# FGL2 – Fibroleukin in Macaca mulatta [F7HKS2]

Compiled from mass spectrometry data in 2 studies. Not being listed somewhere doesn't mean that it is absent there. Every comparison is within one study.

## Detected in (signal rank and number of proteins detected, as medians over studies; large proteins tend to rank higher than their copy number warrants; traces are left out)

- carotid artery	no. 1500 of 4500 (1 study)
- aortic arch	no. 1600 of 4800 (1 study)
- femoral artery	no. 1900 of 3500 (1 study)
- facial skin	no. 2000 of 3400 (1 study)
- ileocecum	no. 3400 of 5300 (1 study)
- thyroid gland	no. 3400 of 5000 (1 study)
- lung	no. 3900 of 6200 (1 study)
- cecum	no. 4200 of 6500 (1 study)
- spleen	no. 4400 of 6400 (1 study)

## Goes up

- elderly (23-27 years) vs juvenile (3 years) — aortic arch of female rhesus macaques — 2.7-fold (n=4)

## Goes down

- gestation day 110 vs day 85 — albumin-depleted amniotic fluid from pregnant rhesus macaques — 1.9-fold (n=7)
- gestation day 135 vs day 85 — albumin-depleted amniotic fluid from pregnant rhesus macaques — 2-fold (n=7)